Title: IMPDH2, Inosine-5'-monophosphate dehydrogenase 2 in Homo sapiens (entries 1 to 246 of 1232)

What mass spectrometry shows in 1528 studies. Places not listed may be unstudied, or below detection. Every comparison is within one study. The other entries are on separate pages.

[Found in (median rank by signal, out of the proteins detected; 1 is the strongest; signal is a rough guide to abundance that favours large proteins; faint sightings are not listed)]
• JJN-3 cells | no. 42 of 8400 (1 study)
• giant cell tumor of bone cells | no. 53 of 7000 (1 study)
• 1321N1 cells | no. 68 of 11000 (1 study)
• ME-1 cells | no. 67 of 5800 (1 study)
• Kasumi-1 cells | no. 64 of 4500 (3 studies, 52 to 180)
• MDA-MB-231-LM2 cells | no. 88 of 5600 (1 study)
• OCI-AML3 cells | no. 78 of 4300 (3 studies, 71 to 300)
• stem cell-derived cerebral organoids | no. 89 of 5600 (1 study)
• SW1990 cells | no. 100 of 7000 (1 study)
• KG-1 cells | no. 99 of 6000 (1 study)
• HEK293T cells (Homo sapiens with Severe acute respiratory syndrome coronavirus 2) | no. 93 of 5200 (1 study)
• OPM-2 cells | no. 120 of 8100 (1 study)
• SKM-1 cells | no. 100 of 6000 (1 study)
• OCI-AML2 cells | no. 94 of 5200 (2 studies, 71 to 120)
• 293T cells (Homo sapiens with Severe acute respiratory syndrome coronavirus 2) | no. 120 of 7600 (1 study)
• choroid plexus organoids | no. 110 of 6300 (1 study)
• lymphoma cell lines | no. 130 of 9100 (1 study)
• LP-1 cells | no. 130 of 8100 (1 study)
• A1847 cells | no. 95 of 4400 (1 study)
• HEL cells | no. 110 of 5500 (1 study)
• HEL92.1.7 cells | no. 110 of 5800 (1 study)
• epithelial cells | no. 81 of 2900 (1 study)
• MM6 cells | no. 120 of 5900 (1 study)
• low-grade serous ovarian cancer cells | no. 95 of 3400 (1 study)
• HL-60 cells | no. 110 of 4600 (6 studies, 53 to 240)
• SaOS-2 cells | no. 140 of 7000 (1 study)
• SCC13 cells | no. 110 of 4400 (1 study)
• 293T cells | no. 130 of 5400 (2 studies, 120 to 140)
• AC16 cells (Homo sapiens with Severe acute respiratory syndrome coronavirus 2) | no. 120 of 4400 (1 study)
• KG-1a cells | no. 140 of 6000 (1 study)
• SIG-M5 cells | no. 140 of 5800 (1 study)
• A375 cells | no. 140 of 5500 (15 studies, middle half 110 to 180)
• KMS-34 cells | no. 130 of 4700 (1 study)
• NCI-H1975 cells | no. 140 of 5500 (2 studies, 110 to 170)
• U2OS cells | no. 130 of 4800 (20 studies, middle half 96 to 240)
• BxPC-3 cells | no. 110 of 3300 (3 studies, 110 to 160)
• LS180 cells | no. 200 of 11000 (1 study)
• cultured cancer cells | no. 180 of 8300 (1 study)
• RS4;11 cells | no. 150 of 5800 (1 study)
• NCI-H838 cells | no. 110 of 3100 (1 study)
• glioblastoma stem cells | no. 120 of 3400 (1 study)
• Huh7 xenograft tumor (Homo sapiens with Mus musculus) | no. 130 of 4400 (1 study)
• OECM-1 cells | no. 160 of 6700 (1 study)
• TEX cells | no. 170 of 6800 (1 study)
• HCT116 cells | no. 140 of 4900 (33 studies, middle half 110 to 180)
• U1 cells (Homo sapiens with Human immunodeficiency virus 1) | no. 160 of 6400 (1 study)
• OCI-AML5 cells | no. 160 of 5900 (1 study)
• SK-MEL-147 cells | no. 180 of 8000 (1 study)
• PLB-985 cells | no. 160 of 5900 (1 study)
• intermediate monocytes | no. 130 of 4100 (1 study)
• BLM cells | no. 180 of 7700 (1 study)
• NCH82 cells | no. 110 of 2600 (1 study)
• JeKo-1 cells | no. 160 of 5500 (1 study)
• CCRF-CEM cells | no. 130 of 3600 (1 study)
• MD55A3 cells | no. 190 of 7700 (1 study)
• EOL-1 cells | no. 170 of 5900 (1 study)
• SK-N-SH cells (Homo sapiens with Severe acute respiratory syndrome coronavirus 2) | no. 150 of 4600 (1 study)
• Huh7 cells (Homo sapiens with Severe acute respiratory syndrome coronavirus 2) | no. 170 of 5900 (2 studies, 110 to 240)
• tumor pericytes | no. 170 of 5600 (1 study)
• SET-2 cells | no. 170 of 5900 (1 study)
• T-ALL cells | no. 160 of 4800 (2 studies, 100 to 210)
• mammary epithelial and breast cancer cell lines | no. 150 of 4300 (1 study)
• SQ20B cells | no. 130 of 3200 (1 study)
• GSC456 glioblastoma stem cells | no. 190 of 7000 (1 study)
• PEER cells | no. 130 of 3400 (1 study)
• THP-1 macrophages (Homo sapiens with Vaccinia virus) | no. 200 of 7200 (1 study)
• RPMI-8226 cells | no. 160 of 4900 (3 studies, 140 to 300)
• LNCaP AI cells | no. 190 of 6700 (1 study)
• cultured breast cell line | no. 200 of 6900 (1 study)
• SK-MEL-2 cells | no. 190 of 6600 (1 study)
• imBMEP-A cells | no. 140 of 3500 (1 study)
• HEK293T cells | no. 160 of 4500 (49 studies, middle half 120 to 320)
• DLD-1 cells | no. 150 of 3800 (9 studies, middle half 140 to 290)
• Expi293F cells | no. 140 of 3400 (1 study)
• U-937 cells | no. 170 of 4900 (7 studies, 61 to 260)
• WM239A cells | no. 210 of 7200 (1 study)
• SeAx cells | no. 140 of 3500 (1 study)
• LN-229 cells | no. 130 of 2900 (1 study)
• H4 neuroglioma cells | no. 140 of 3500 (1 study)
• H1299 cells | no. 210 of 7300 (3 studies, 140 to 700)
• internal thoracic artery endothelial cells | no. 140 of 3000 (1 study)
• PL-21 cells | no. 190 of 5700 (1 study)
• trophoblast stem cells | no. 180 of 5200 (2 studies)
• NCI-H1568 cells | no. 220 of 7200 (1 study)
• A549-ACE2 cells (Homo sapiens with Severe acute respiratory syndrome coronavirus 2) | no. 190 of 5700 (3 studies, 190 to 440)
• Mono-Mac-6 cells | no. 200 of 6000 (1 study)
• ML-2 cells | no. 200 of 5800 (1 study)
• Panc 10.05 cells | no. 190 of 5500 (1 study)
• NT2-D1 cells | no. 180 of 4800 (1 study)
• HAP1 cells | no. 220 of 7000 (12 studies, middle half 170 to 260)
• Jurkat cells | no. 190 of 5000 (20 studies, middle half 150 to 220)
• HCC38 cells | no. 83 of 960 (1 study)
• MEL202 R625G-DEG cells | no. 240 of 7900 (1 study)
• OCI cells | no. 140 of 2900 (1 study)
• UM-UC-3 cells | no. 170 of 4100 (2 studies, 130 to 220)
• WPMY-1 cells | no. 150 of 3100 (1 study)
• A549 cells (Homo sapiens with Simian adenovirus Y25 with Severe acute respiratory syndrome coronavirus 2) | no. 220 of 6400 (1 study)
• SD-1 cells | no. 210 of 5700 (1 study)
• KARPAS-45 cells | no. 160 of 3400 (1 study)
• bladder cancer cell lines | no. 200 of 4900 (1 study)
• iPSC-derived myoblasts | no. 210 of 5700 (1 study)
• HK-2 cells (Homo sapiens with Severe acute respiratory syndrome coronavirus 2) | no. 180 of 4300 (1 study)
• SW480 and SW620 cells | no. 170 of 3700 (1 study)
• 1BR3-hTERT cells | no. 240 of 7400 (1 study)
• QBI-293 cells | no. 240 of 7000 (1 study)
• NCM460 cells | no. 100 of 1300 (1 study)
• A549-ACE2 cells | no. 220 of 5700 (3 studies, 200 to 480)
• OVCAR-8 cells | no. 220 of 6000 (3 studies, 110 to 300)
• MV4-11 cells | no. 230 of 6300 (6 studies, 66 to 670)
• cancer cell lines | no. 240 of 6900 (2 studies, 210 to 270)
• germinal vesicle oocytes | no. 230 of 6000 (1 study)
• SUM159PT cells | no. 220 of 5600 (6 studies, 130 to 500)
• SNU-423 cells | no. 240 of 6600 (1 study)
• LNCaP cells | no. 210 of 5000 (8 studies, middle half 150 to 240)
• LS1034 cells | no. 270 of 7900 (1 study)
• SW480 cells | no. 240 of 6500 (9 studies, middle half 210 to 250)
• SW48 cells | no. 180 of 3400 (1 study)
• urothelial tumoroids | no. 190 of 3800 (1 study)
• induced pluripotent stem cells | no. 250 of 7000 (20 studies, middle half 190 to 330)
• 22Rv1 cells | no. 220 of 5100 (8 studies, middle half 170 to 320)
• N/TERT keratinocytes | no. 210 of 4700 (1 study)
• Huh7 cells (Homo sapiens with MERS coronavirus) | no. 250 of 6900 (1 study)
• ALL-SIL cells | no. 180 of 3300 (1 study)
• THP-1 cells (Homo sapiens with Semliki Forest virus) | no. 220 of 4900 (1 study)
• A431/CCKBR cells | no. 180 of 3500 (1 study)
• HCA2 fibroblasts | no. 140 of 2000 (1 study)
• NCI-H1650 cells | no. 180 of 3300 (1 study)
• K562 cells | no. 240 of 5900 (24 studies, middle half 200 to 290)
• cervical squamous cell carcinoma cells | no. 250 of 6300 (1 study)
• H226 cells | no. 180 of 3100 (1 study)
• 2102Ep cells | no. 180 of 3200 (1 study)
• P12-ICHIKAWA cells | no. 180 of 3300 (1 study)
• CD34+ hematopoietic stem/progenitor cells | no. 270 of 7000 (1 study)
• RKO cells | no. 230 of 5200 (9 studies, middle half 210 to 270)
• RC-K8 cells | no. 280 of 7800 (1 study)
• HT-1080 cells | no. 220 of 4600 (4 studies, 150 to 280)
• AsPC-1 cells | no. 210 of 4000 (3 studies, 180 to 350)
• naive pluripotent stem cells | no. 210 of 4300 (1 study)
• 2-cell embryo | no. 260 of 6100 (1 study)
• H9 embryonic stem cells | no. 220 of 4600 (1 study)
• iPSC-derived cardiac cells | no. 270 of 6800 (1 study)
• HBEC3-KT cells | no. 230 of 4600 (1 study)
• KM12C cells | no. 280 of 6800 (1 study)
• triple-negative breast cancer cells | no. 160 of 2300 (1 study)
• HPNE cells | no. 240 of 4900 (1 study)
• PC-3 cells | no. 250 of 5200 (11 studies, middle half 210 to 300)
• MDA-MB-231 cells | no. 220 of 4200 (39 studies, middle half 160 to 290)
• KBM-7 cells | no. 300 of 7500 (1 study)
• Patu-T cells | no. 180 of 2800 (1 study)
• WM-266-4 cells | no. 170 of 2500 (1 study)
• iPSC-derived neural stem cells (Homo sapiens with Dengue virus) | no. 140 of 1500 (1 study)
• T2 cells | no. 240 of 4700 (1 study)
• T47D cells | no. 230 of 4300 (8 studies, middle half 170 to 330)
• Ewing sarcoma xenograft tumors (Homo sapiens with Mus musculus) | no. 260 of 5600 (1 study)
• cerebral organoids | no. 280 of 6100 (7 studies, 130 to 650)
• Caco-2 cells (Homo sapiens with Severe acute respiratory syndrome coronavirus 2) | no. 250 of 5100 (4 studies, 160 to 360)
• colon cancer cells | no. 280 of 6100 (1 study)
• iPSC-derived cardiomyocyte differentiation culture | no. 240 of 4400 (1 study)
• LPS141 cells | no. 290 of 6600 (1 study)
• NB4 cells | no. 250 of 4900 (2 studies, 180 to 320)
• HCCLM3 cells | no. 280 of 5800 (1 study)
• lymphoblastoid cells | no. 220 of 3600 (2 studies, 200 to 240)
• urothelial tumor cells | no. 220 of 3700 (1 study)
• Flp-In 293 cells | no. 320 of 7700 (1 study)
• MM.1S cells | no. 270 of 5400 (7 studies, 180 to 520)
• MOLT-4 cells | no. 270 of 5600 (2 studies, 260 to 280)
• brainstem organoids | no. 200 of 3000 (1 study)
• 143B cells | no. 250 of 4500 (1 study)
• HFFF-TERT fibroblasts (Homo sapiens with human cytomegalovirus) | no. 280 of 5800 (1 study)
• hESC-derived organoids | no. 310 of 7200 (1 study)
• MO3.13 cells | no. 160 of 1800 (4 studies, 84 to 210)
• MelJuSo cells | no. 260 of 5000 (2 studies, 84 to 440)
• OE33 cells | no. 250 of 4600 (2 studies, 220 to 290)
• lentoid bodies | no. 350 of 8700 (1 study)
• MRC-5 cells (Homo sapiens with Simian adenovirus Y25 with Severe acute respiratory syndrome coronavirus 2) | no. 290 of 5900 (1 study)
• HEK293 cells | no. 270 of 5300 (54 studies, middle half 220 to 380)
• embryonic stem cells | no. 320 of 7100 (6 studies, 160 to 410)
• HEK293 Flp-In cells | no. 350 of 8400 (1 study)
• LUHMES cells | no. 260 of 4700 (2 studies, 240 to 270)
• NALM-6 cells | no. 340 of 8100 (1 study)
• HUVEC-CS cells | no. 290 of 5900 (1 study)
• LOUCY cells | no. 230 of 3600 (1 study)
• SNU-C5 cells (Homo sapiens with Escherichia coli) | no. 360 of 9100 (1 study)
• PC-3 and PC-3M cells | no. 200 of 2600 (1 study)
• blastocyst | no. 290 of 5800 (1 study)
• SNU-C5 cells | no. 340 of 8000 (1 study)
• THP-1 cells | no. 260 of 4400 (19 studies, middle half 190 to 390)
• U-87 MG cells | no. 330 of 7400 (3 studies, 140 to 390)
• Hs 578T cells | no. 290 of 5600 (2 studies, 150 to 430)
• MOLT-16 cells | no. 220 of 3400 (1 study)
• SiHa cells (Homo sapiens with Human papillomavirus type 16) | no. 240 of 3900 (1 study)
• RPTEC/TERT1 cells | no. 220 of 3300 (2 studies, 200 to 250)
• SK-N-SH cells (Homo sapiens with West Nile virus) | no. 220 of 3200 (1 study)
• AML cells | no. 300 of 6000 (3 studies, 240 to 610)
• osteosarcoma cells | no. 330 of 7100 (1 study)
• A431 cells | no. 310 of 6200 (4 studies, 220 to 400)
• JSQ-3 cells | no. 220 of 3300 (1 study)
• limbal epithelial stem cells | no. 250 of 4100 (1 study)
• hTERT RPE-1 cells | no. 340 of 7100 (3 studies, 300 to 370)
• SW620 cells | no. 280 of 5000 (6 studies, 120 to 420)
• pancreatic cancer cell lines | no. 240 of 3500 (1 study)
• VL-17A cells | no. 320 of 6100 (1 study)
• SK-N-SH cells | no. 230 of 3300 (1 study)
• SK-N-SH cells (Homo sapiens with Japanese encephalitis virus) | no. 230 of 3200 (1 study)
• SEM cells | no. 370 of 8100 (1 study)
• LN-18 cells | no. 190 of 2300 (1 study)
• hematopoietic stem cells | no. 240 of 3500 (1 study)
• acute myeloid leukemia cells | no. 270 of 4300 (1 study)
• intracellular in epithelial cells (Pseudomonas aeruginosa with Homo sapiens) | no. 270 of 4200 (1 study)
• H1975 cells | no. 230 of 3000 (1 study)
• ERα-CALUX cells | no. 280 of 4700 (1 study)
• HCC827 cells | no. 280 of 4500 (2 studies, 190 to 360)
• KM12SM cells | no. 340 of 6700 (1 study)
• telencephalic organoids | no. 320 of 5900 (1 study)
• KCNR cells | no. 390 of 8700 (1 study)
• 92-1 cells | no. 230 of 2900 (1 study)
• Panc-1 cells | no. 310 of 5300 (7 studies, 230 to 380)
• AC16 cells | no. 340 of 6500 (2 studies, 300 to 390)
• HFE cells | no. 180 of 1700 (1 study)
• C-28/I2 cells | no. 270 of 3800 (1 study)
• U251 cells | no. 320 of 5400 (3 studies, 240 to 520)
• COR-L24 cells | no. 400 of 8500 (1 study)
• MIA PaCa-2 cells | no. 310 of 5000 (12 studies, middle half 220 to 470)
• iPSC-derived neuronal cells | no. 380 of 7600 (1 study)
• A549-hACE2 cells (Homo sapiens with Severe acute respiratory syndrome coronavirus 2) | no. 360 of 6700 (1 study)
• MUTZ-3 cells | no. 280 of 4200 (1 study)
• HPDE cells | no. 220 of 2500 (1 study)
• A549 cells (Homo sapiens with Influenza A virus) | no. 370 of 7100 (4 studies, 240 to 910)
• EGI-1 cells | no. 330 of 5800 (1 study)
• Mast97 cells | no. 410 of 8700 (1 study)
• neural stem cell spheroids | no. 220 of 2600 (1 study)
• activated CD4+ T cells | no. 260 of 3400 (1 study)
• gastric cancer cell lines | no. 380 of 7500 (1 study)
• CD34+ bone marrow cells | no. 280 of 4100 (1 study)
• NT2 cells | no. 340 of 6100 (2 studies, 330 to 360)
• ECRF24 cells | no. 250 of 3300 (1 study)
• T-REx-293 cells | no. 370 of 7100 (2 studies, 270 to 470)
• SUIT-2.028 cells | no. 180 of 1700 (1 study)
• LS174T cells | no. 300 of 4700 (2 studies, 130 to 480)
• A2780 cells | no. 350 of 6100 (4 studies, 190 to 940)
• KYSE-270 cells | no. 400 of 8300 (1 study)
• OMM2.3 cells | no. 260 of 3300 (1 study)
• Huh1 cells | no. 340 of 5900 (2 studies, 240 to 450)
• OV81.2 cells | no. 380 of 7200 (1 study)
• enteroids | no. 360 of 6300 (1 study)
• RD cells (Homo sapiens with Enterovirus A71) | no. 230 of 2600 (1 study)